**walK Sensor histidine kinase WalK in Bacillus subtilis [Q45614]**

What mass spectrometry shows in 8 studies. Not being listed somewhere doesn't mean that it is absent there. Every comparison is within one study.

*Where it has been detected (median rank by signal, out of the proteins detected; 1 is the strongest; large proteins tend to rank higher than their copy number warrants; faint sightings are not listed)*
* spores; #980 of 1800 (1 study)
* cultured cells; #1000 of 1700 (6 studies, 990 to 1300)
* pellicle biofilm; #1300 of 2500 (1 study)

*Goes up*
* ymcA deletion vs wild type, late exponential phase [Bacillus subtilis 168 cells grown in LB]: 1.8-fold (n=4)

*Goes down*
* 75 g/L surfactin (10 min) vs untreated [Bacillus subtilis strain 168 (KM0) cells grown in mineral salt medium]: 1.7-fold (n=3)
* 3% ethanol (60 min) vs untreated, in stressosome deletion strain [Bacillus subtilis PY79 cells with clean deletion of rsbRA-rsbS and all other stressosome components]: 1.6-fold (n=3)
* 3% ethanol (60 min) vs untreated, in rsbRA/rsbS stop-codon strain [Bacillus subtilis PY79 cells with stop codons in rsbRA and rsbS and deletion of other stressosome components]: 1.8-fold (n=3)